## Danio rerio mau2 (Cohesin loading complex subunit SCC4 homolog)

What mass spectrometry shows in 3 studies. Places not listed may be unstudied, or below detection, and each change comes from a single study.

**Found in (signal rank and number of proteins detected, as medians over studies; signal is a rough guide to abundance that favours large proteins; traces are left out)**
- gastrointestinal tract: no. 640 of 1700 (1 study)
- embryo: no. 4400 of 7700 (1 study)
- larva: no. 4200 of 6000 (1 study)